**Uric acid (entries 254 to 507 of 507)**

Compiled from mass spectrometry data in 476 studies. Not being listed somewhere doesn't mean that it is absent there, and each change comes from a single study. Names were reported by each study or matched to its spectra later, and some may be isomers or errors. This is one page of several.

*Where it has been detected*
stress erythroid progenitors (Mus musculus) — 1 study
red blood cells (Mus musculus) — 1 study
skeletal muscle (tibialis anterior) (Mus musculus) — 1 study
skeletal muscle (upper arm) (Mus musculus) — 1 study
4T1 cells (Mus musculus) — 1 study
cecum (Mus musculus with Escherichia coli) — 1 study
hematopoietic stem and progenitor cells (Mus musculus) — 1 study
tumor-infiltrating neutrophils (Mus musculus) — 1 study
cecum (Mus musculus with microbial community) — 1 study
intestinal epithelial cells (Mus musculus) — 1 study
Fh1fl/fl cells (Mus musculus) — 1 study
Fh1-/- cells (Mus musculus) — 1 study
kidney epithelial cells (Mus musculus) — 1 study
heart ventricle (Mus musculus) — 1 study
subcutaneous adipose tissue (Mus musculus) — 1 study
mesenchymal stem cells (Mus musculus) — 1 study
tumor-associated myeloid cells (Mus musculus) — 1 study
blood CD8+ T cells (Mus musculus) — 1 study
spleen and lymph node CD8+ T cells (Mus musculus) — 1 study
choroid plexus (Mus musculus) — 1 study
spleen macrophages (Mus musculus) — 1 study
dorsal root ganglion (Mus musculus) — 1 study
cultured kidney cells (Mus musculus) — 1 study
fetal brain (Mus musculus) — 1 study
fetal heart (Mus musculus) — 1 study
fetal liver (Mus musculus) — 1 study
colon contents (Mus musculus) — 1 study
brainstem (Mus musculus) — 1 study
small intestine (Mus musculus) — 1 study
embryonic liver (Mus musculus) — 1 study
embryonic cerebrospinal fluid (Mus musculus) — 1 study
colon mucosa (Mus musculus) — 1 study
extraocular muscle (Mus musculus) — 1 study
CAR-T cells (Mus musculus) — 1 study
CD8 CAR-T cells (Mus musculus) — 1 study
bladder (Mus musculus) — 1 study
pancreas (Mus musculus) — 1 study
thymus (Mus musculus) — 1 study
tongue (Mus musculus) — 1 study
microglia (Mus musculus) — 1 study
proximal small intestine contents (Mus musculus) — 1 study
mid small intestine contents (Mus musculus) — 1 study
distal small intestine contents (Mus musculus) — 1 study
white adipose tissue (Mus musculus) — 1 study
bone marrow-derived macrophages (Mus musculus with Escherichia coli) — 1 study
extensor digitorum longus muscle (Mus musculus) — 1 study
3T3-L1 cells (Mus musculus) — 1 study
natural killer cells (Mus musculus) — 1 study
astrocytes (Mus musculus) — 1 study
small cell lung cancer cells (Mus musculus) — 1 study
T cells (Mus musculus) — 1 study
leaf (Ocimum basilicum) — 1 study
skeletal muscle (Oryctolagus cuniculus) — 1 study
rumen fluid (Ovis aries) — 1 study
infected red blood cells (Plasmodium falciparum with Homo sapiens) — 1 study
hypothalamus (Rattus norvegicus) — 1 study
duodenum (Rattus norvegicus) — 1 study
ileum (Rattus norvegicus) — 1 study
placenta (Rattus norvegicus) — 1 study
brain (Rattus norvegicus) — 1 study
amniotic fluid (Rattus norvegicus) — 1 study
esophageal epithelium (Rattus norvegicus) — 1 study
gastrocnemius muscle (Rattus norvegicus) — 1 study
skeletal muscle (vastus lateralis) (Rattus norvegicus) — 1 study
kidney (Rattus norvegicus) — 1 study
adrenal gland (Rattus norvegicus) — 1 study
colon (Rattus norvegicus) — 1 study
spleen (Rattus norvegicus) — 1 study
ovary (Rattus norvegicus) — 1 study
small intestine (Rattus norvegicus) — 1 study
brown adipose tissue (Rattus norvegicus) — 1 study
white adipose tissue (Rattus norvegicus) — 1 study
vena cava (Rattus norvegicus) — 1 study
cerebrospinal fluid (Rattus norvegicus) — 1 study
cerebral cortex (Rattus norvegicus) — 1 study
right atrium (Rattus norvegicus) — 1 study
INS-1 832/13 cells (Rattus norvegicus) — 1 study
fruit endocarp (Solanum lycopersicum) — 1 study
leaf (Solanum lycopersicum) — 1 study
seedling (Solanum lycopersicum) — 1 study
fruit (Solanum lycopersicum) — 1 study
blood plasma (Sorex araneus) — 1 study
feces (Sus scrofa) — 1 study
feces (Sus scrofa with Escherichia coli) — 1 study
liver (Sus scrofa) — 1 study
blood plasma (Tamiasciurus hudsonicus) — 1 study
mixed tissues (Taxus wallichiana) — 1 study
cultured cells (Toxoplasma gondii) — 1 study
flag leaf (Triticum aestivum) — 1 study
cultured cells (Trypanosoma brucei brucei) — 1 study
seed (Vigna unguiculata) — 1 study
tadpole (Xenopus tropicalis) — 1 study
whole tadpole (Xenopus tropicalis) — 1 study
leaf (Zea mays) — 1 study
endosperm (Zea mays) — 1 study
kernel (Zea mays) — 1 study
small intestine contents (microbial community with Mus musculus) — 1 study
cecal contents (microbial community with Mus musculus) — 1 study
stromatolite mat (microbial community) — 1 study
dental plaque (microbial community with Homo sapiens) — 1 study
cecal microbiota (microbial community) — 1 study
feces (microbial community with Canis lupus familiaris) — 1 study
lake water column (microbial community) — 1 study

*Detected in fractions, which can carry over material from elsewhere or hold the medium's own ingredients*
culture medium (Mus musculus) — 3 studies
culture medium (Homo sapiens) — 2 studies
cultured cells, culture medium (Acutalibacter muris) — 1 study
cultured cells, culture medium (Akkermansia muciniphila) — 1 study
cultured cells, culture medium (Bacteroides caecimuris) — 1 study
cultured cells, culture medium (Bifidobacterium animalis) — 1 study
cultured cells, culture medium (Blautia coccoides) — 1 study
cultured cells, culture medium (Clostridium innocuum) — 1 study
cultured cells, culture medium (Enterococcus faecalis) — 1 study
cultured cells, culture medium (Flavonifractor plautii) — 1 study
breast milk, fat fraction (Homo sapiens) — 1 study
breast milk, skim fraction (Homo sapiens) — 1 study
HT-29 cells, culture medium (Homo sapiens) — 1 study
Caco-2 cells, culture medium (Homo sapiens) — 1 study
cardiac fibroblasts, culture medium (Homo sapiens) — 1 study
BT-474 cells, culture medium (Homo sapiens) — 1 study
CAR-T cells, culture medium (Homo sapiens) — 1 study
lymphoblastoid cell lines, culture medium (Homo sapiens) — 1 study
cultured cells, culture medium (Limosilactobacillus reuteri) — 1 study
cultured cells, culture medium (Muribaculum intestinale) — 1 study
HL-1 cells, culture medium (Mus musculus) — 1 study
heart interstitial fluid, interstitial fluid (Mus musculus) — 1 study
kidney interstitial fluid, interstitial fluid (Mus musculus) — 1 study
liver interstitial fluid, interstitial fluid (Mus musculus) — 1 study
lung interstitial fluid, interstitial fluid (Mus musculus) — 1 study
mesenchymal stem cells, cytosol (Mus musculus) — 1 study
mesenchymal stem cells, mitochondria (Mus musculus) — 1 study
cultured cells, culture medium (Turicimonas muris) — 1 study
cultured cells, culture medium (Veillonella parvula) — 1 study
reactor water, culture medium (microbial community) — 1 study

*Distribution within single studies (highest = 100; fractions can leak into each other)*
Canis lupus familiaris: duodenum 100, ileum 49, rectum 1, colon 1
Mus musculus: liver 100, lung 54, kidney 49, heart 18
Mus musculus: lung interstitial fluid interstitial fluid 100, kidney interstitial fluid interstitial fluid 92, liver interstitial fluid interstitial fluid 65, heart interstitial fluid interstitial fluid 31

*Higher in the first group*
mouse 3T3-L1 cells; dimethyl-α-KG vs none, Idh3b siRNA, day 7 of differentiation: 1.7x (n=3)
armpit skin surface secretions collected on cotton balls from adult volunteers; antiperspirant (day 1) vs no product: 3.4x (n=14)
primary astrocytes cultured from cortex and hippocampus of postnatal wild-type mice; IL-1α plus S3QEL1.2 vs IL-1α alone: 2x (n=4)
blood plasma of adults with or without scleroderma; peak exercise vs rest in healthy controls: 1.7x (n=37)
EDTA blood plasma of 10-month-old male db/db mice vs EDTA blood plasma of 10-month-old male db/m mice; db/db diabetic vs db/m control, both at daytime (ZT5): 2.7x (n=4)
serum of 15-month-old male mice; 16 h fast vs fed, SIRT1 overexpression: 1.7x (n=7)
serum of adult mice; TgLC vs TgL mice after tamoxifen, both fed: 1.9x (n=4)
bone marrow-derived macrophages from C57BL/6 mice, differentiated in culture with M-CSF; β-glucan training then LPS restimulation vs naive: 1.8x (n=8)
bronchoalveolar lavage fluid of adult male C57BL/6 mice; bleomycin (1 week) vs saline: 3.6x (n=6)
bronchoalveolar lavage fluid of adult male C57BL/6 mice; bleomycin (2 weeks) vs saline: 2.5x (n=6)
human BT-474 breast cancer cells; 5 uM TVB-2640 vs untreated: 1.8x (n=3)
human BT-474 breast cancer cells (intracellular metabolites); 40 uM Fasnall vs untreated: 1.8x (n=3)
cecal contents of 129S1/SvImJ mice; metronidazole vs placebo, both on high-fat diet: 12x (n=4)
cecal contents of 129S1/SvImJ mice; vancomycin vs placebo, both on high-fat diet: 4.4x (n=4)
cecal contents of C57BL/6J mice; metronidazole vs placebo, both on high-fat diet: 12x (n=4)
cecal contents of C57BL/6J mice; vancomycin vs placebo, both on high-fat diet: 5.1x (n=4)
cecal contents of C57BL/6 mice; DSS colitis (1.5% DSS for 5 days) vs control: 3.8x (n=5)
cecal contents of gnotobiotic Swiss Webster mice colonized with B. thetaiotaomicron, C. sporogenes and E. coli; wild-type C. difficile R20291 infection vs uninfected: 1.7x (n=4)
cecal contents of gnotobiotic Swiss Webster mice colonized with B. thetaiotaomicron, C. sporogenes and E. coli; wild-type vs toxin-deficient C. difficile R20291 infection: 1.5x (n=5)
luminal contents of the cecum of C57BL/6 mice; amoxicillin vs vehicle: 3.8x (n=6)
gut microbiota isolated from the cecal contents of 6-week-old male C57BL/6J mice, incubated in vitro under anaerobic conditions; medium dose tempol vs control: 2.3x (n=6)
cecal contents of specific-pathogen-free female BALB/c mice; fiber-rich diet vs fiber-free diet: 2x (n=4)
cerebrospinal fluid of adult NOD-SCID mice; CNS leukemia vs healthy control: 2.4x (n=4)
cerebrospinal fluid of pediatric acute lymphoblastic leukemia patients; start of consolidation II vs diagnosis before treatment: 1.8x (n=57)
luminal contents of the colon of C57BL/6 mice; amoxicillin vs vehicle: 2.7x (n=5)
spent culture medium of Veillonella parvula SKV38 grown in SK medium with nitrate; pucD mutant vs wild type, no drug: 46x (n=4)
culture medium conditioned by mouse OP9 stromal cells vs DMEM culture medium incubated without cells; stromal cell conditioned medium vs unconditioned medium: 1.9x (n=5)
Tumor Interstitial Fluid Medium (TIFM) for culturing mouse pancreatic ductal adenocarcinoma cells; spent medium after 24 h with cells vs unspent medium, in TIFM: 1.8x (n=6)
stool of healthy adult volunteers; exclusive enteral nutrition diet vs omnivore diet: 3.5x (n=10)
stool of mice; 7 Gy irradiation vs not irradiated, both after iron dextran infusion: 3.8x (n=4)
stool of mice; 10 Gy irradiation vs not irradiated, both after iron dextran infusion: 2.6x (n=4)
flag leaves of stay-green bread wheat genotype; high temperature vs control temperature, 10 days: 4.5x (n=6)
gastrocnemius muscle of 11-week-old male C57BL/6J mice; 7 days hindlimb immobilization vs control: 1.7x (n=4)
kidney of adult male C57BL/6 mice 21 days after unilateral renal surgery; ischemia-reperfusion injury vs sham: 5.1x (n=4)
kidney of male C57BL/6NCrl mice; 24-month-old vs 3-month-old: 1.6x (n=7)
kidney cortex of male Sprague Dawley rats; moderate hyperglycemia (intensive insulin) vs severe hyperglycemia (standard insulin) in streptozotocin diabetes: 1.5x (n=12)
whole third instar Duponchelia fovealis caterpillars; surviving Bov 3-inoculated vs control caterpillars: quantified only in Bov3 survivors (n=5)
whole wandering third-instar larvae of Drosophila melanogaster carrying daGAL4 driver only; low-nutrient diet vs standard diet, in control larvae: 13x (n=5)
liver of female rats; involution day 10 vs lactation day 10: 1.5x (n=4)
liver of adult male C57BL/6 mice; high-fat diet vs chow diet: 2.5x (n=4)
liver of male C57BL/6J mice; alpha-ketoglutarate vs PBS, 3 h, in young mice: 4.9x (n=5)
human MCF7 breast cancer cells with PIK3CA; PIK3CA E545K mutant vs wild type: 1.5x (n=5)
differentiated mouse podocyte cell line cells; Pgc1-alpha overexpression vs Tug1 knockdown alone: 2.8x (n=3)
right ventricular free wall of adult male rats; monocrotaline with vehicle vs control: 1.8x (n=10)
cooked pectoralis profundus muscle of Black Angus cattle; pasture-finished vs grain-finished: 2.1x (n=18)
small cell lung cancer cells derived from Rb1/Trp53 floxed (RP) mouse tumours; ASCL1-high neuroendocrine floaters vs ASCL1-low non-neuroendocrine stickers: 3.5x (n=10)
spleen of mice; 10 Gy irradiation vs not irradiated, both saline-infused: 1.6x (n=4)
spleen of mice; 7 Gy irradiation vs not irradiated, both iron-infused: 1.5x (n=5)
spleen of mice; 9 Gy irradiation vs not irradiated, both iron-infused: 2.7x (n=5)
spleen of mice; 10 Gy irradiation vs not irradiated, both iron-infused: 2x (n=5)
spleen of mice; 11 Gy irradiation vs not irradiated, both iron-infused: 1.6x (n=5)
Gr1-positive tumor-associated myeloid cells isolated by magnetic beads from brain tumors of glioma-bearing mice; radiation plus nanoparticle therapy vs radiation alone: 1.6x (n=3)
whole adult Drosophila melanogaster flies; males vs females, both 5 days old: 1.8x (n=3)
whole adult Drosophila pseudoobscura flies; males vs females, both 5 days old: 2.1x (n=3)
whole stage 41 Xenopus tropicalis tadpoles; human IMPDH2 S160del overexpression vs uninjected: 4.7x (n=5)
whole stage 41 Xenopus tropicalis tadpoles; human IMPDH2 S160del vs wild-type human IMPDH2 overexpression: 6.8x (n=5)

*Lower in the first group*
mouse 3T3-L1 cells; Idh3b siRNA vs control siRNA, day 7 of differentiation: 2x (n=3)
blood plasma of mice; 7 Gy irradiation vs not irradiated, iron-loaded: 2.3x (n=5)
blood plasma of mice; 8 Gy irradiation vs not irradiated, iron-loaded: 2.4x (n=5)
blood plasma of mice; 11 Gy irradiation vs not irradiated, iron-loaded: 2.7x (n=5)
plasma of adult rhesus macaques; 30% caloric restriction vs ad libitum diet, uninfected: 1.9x (n=6)
serum of adult mice after cecal ligation and puncture vs serum of adult mice after sham surgery; cecal ligation and puncture vs sham surgery, both gavaged with 12C-serine: 2x (n=4)
serum of male C57BL/6 STAM-model mice at 7 weeks of age; STZ plus high-fat diet (STAM) vs control at 7 weeks of age: 2.4x (n=5)
bone marrow-derived macrophages from mice; LPS + IFN-gamma (18 h) vs untreated, in wild-type cells: 2x (n=4)
bone marrow-derived macrophages from mice; LPS + IFN-gamma (18 h) vs untreated, in Hif1a knockout cells: 5.6x (n=4)
human BT-474 breast cancer cells; 1 µM rotenone vs untreated (24 h): 1.6x (n=3)
human BT-474 breast cancer cells; 2 µM rotenone vs untreated (24 h): 1.7x (n=3)
human BT-474 breast cancer cells; 20 µM rotenone vs untreated (24 h): 1.5x (n=3)
human BT-474 breast cancer cells; 40 µM rotenone vs untreated (24 h): 1.9x (n=3); this study has 5 more such comparisons
culture medium of human BT-474 breast cancer cells; 5 µM Fasnall vs vehicle: 1.6x (n=3)
CD8+ T cells purified from mouse spleen and stimulated with anti-CD3 for 72 h; Sirt2 knockout vs wild type: 3.8x (n=4)
cecal content of cefoperazone-treated adult C57BL/6 mice; 24 h after C. difficile challenge vs before challenge: 6.7x (n=7)
cecal contents of adult male Swiss Webster mice; Bacteroides thetaiotaomicron mono-colonization vs germ-free: 3.8x (n=4)
cecal contents of adult male Swiss Webster mice; Clostridium sporogenes mono-colonization vs germ-free: 2.5x (n=4)
cecum content of 12-week-old mice; simplified microbiota colonization vs germ-free: 8.7x (n=8)
cecum content of 12-week-old mice; SPF microbiota colonization vs germ-free: 5.8x (n=7)
cecal contents of BALB/c mice colonized with a 14-member synthetic human gut microbiota vs cecal contents of germ-free BALB/c mice; 14SM colonization vs germ-free, both on fiber-free diet: 3.2x (n=4)
cecum tissue of 8-week-old female C57BL/6J mice; ampicillin vs vehicle, both with mock gavage: 1.7x (n=5)
colon tissue of TIGAR-floxed mice; intestinal epithelium-specific TIGAR knockout vs wild type, both with DSS: 2.5x (n=3)
cultured bloodstream-form Trypanosoma brucei brucei strain 427 cells; MIPS15 (1 µM, 5 h) vs DMSO: 2.7x (n=4)
Staphylococcus aureus UAMS-1 cells grown in TSB with 14 mM glucose; codY mutant vs wild type, 6 h: 1.8x (n=3)
culture supernatant of Enterocloster clostridioformis grown anaerobically in modified BHI broth vs uninoculated modified BHI broth processed like culture supernatants; Enterocloster clostridioformis culture vs uninoculated medium: 23x (n=4)
culture supernatant of Blautia coccoides grown anaerobically in modified BHI broth vs uninoculated modified BHI broth processed like culture supernatants; Blautia coccoides culture vs uninoculated medium: 1.9x (n=4)
SAM1 SAM2 double-knockout Saccharomyces cerevisiae cells (CEN.PK); 2 h after SAM withdrawal vs 0 h: 2.4x (n=3)
feces of germ-free C57BL/6 mice; Clostridia consortium colonization vs germ-free: 3.3x (n=4)
feces of germ-free C57BL/6 mice; Escherichia coli colonization vs germ-free: 14x (n=3)
feces of healthy adult domestic shorthair research cats; clindamycin with synbiotic (end of 21-day treatment) vs baseline: 11x (n=7)
feces of infants and young children; age 6 months vs birth: 3.5x (n=40)
feces of infants and young children; age 24 months vs birth: 56x (n=40)
feces of adult C57BL/6 mice; Altered Schaedler Flora colonization vs germ-free: 5.8x (n=7)
feces of adult C57BL/6 mice; specific-pathogen-free microbiota vs germ-free: 6.3x (n=6)
fruit flesh of loquat cultivars; white-fleshed vs orange-fleshed cultivars: 4.6x (n=7)
intestine of adult zebrafish; antimicrobials vs untreated control: 1.5x (n=8)
lungs of adult male C57BL/6 mice; hyperoxia (>95% O2) vs room air, saline-treated: 3x (n=3)
human MiaPaCa-2 pancreatic cancer cells; adaptation to 25 uM cystine for 4 weeks vs control: 3.7x (n=3)
leukodepleted packed red blood cells from healthy adult donors in ACD-A/AS-3 additive solution, cold-stored; 42 days of cold storage vs 1 day: 2.5x (n=6)
right ventricular free wall of adult male rats; SC144 vs vehicle, both in monocrotaline rats: 1.7x (n=10)
unstimulated whole saliva of adult humans; type 2 diabetes vs healthy controls: 1.5x (n=30)
seeds of cowpea (Vigna unguiculata); soaked 5 h vs control (unsoaked) seeds: 1.8x (n=3)
seeds of cowpea (Vigna unguiculata); 35 °C vs 25 °C germination, both 12 h light and 140% water: 3.5x (n=3)
human SEM leukemia cells; BCS vs vehicle: 1.7x (n=3)
human SEM leukemia cells expressing RFP; 50 uM BCS for 14 days vs vehicle, in RFP-expressing cells: 1.6x (n=3)
human SEM leukemia cells; BCS vs vehicle: 1.5x (n=3)
lower small intestine contents of adult C57BL/6 mice; streptomycin treatment vs untreated: 5.6x (n=4)
whole stage 41-43 Xenopus tropicalis tadpoles; 2-deoxyglucose injection vs tracer-only injection: 2.6x (n=4)
whole stage 41-43 Xenopus tropicalis tadpoles; g6pdi vs DMSO: 2.2x (n=3)
urine of adult male Swiss Webster mice; six-member bacterial community vs germ-free: 1.8x (n=3)
uterine fluid of Holstein dairy cows; cows with metritis vs matched cows without metritis, on the day of metritis diagnosis: 8.5x (n=52)
whole Caenorhabditis elegans worms; fasting for 4 hours vs fed ad libitum: 2.2x (n=3)

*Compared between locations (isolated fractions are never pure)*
intestinal contents of healthy adult dogs; colon vs ileum: 43x lower (n=6)
Mus musculus; kidney vs liver: 3.4x lower (n=3)
Mus musculus; kidney vs liver: 2.6x lower (n=3)
Mus musculus; kidney vs heart: 1.9x higher (n=8)
Mus musculus interstitial fluid; kidney vs heart interstitial fluid: 2.4x higher (n=8)
Mus musculus; liver vs kidney: 3.2x higher (n=3)
Mus musculus; liver vs heart: 4.1x higher (n=8)
Mus musculus; lung vs heart: 2.9x higher (n=7)
Mus musculus interstitial fluid; lung vs heart interstitial fluid: 4.5x higher (n=8)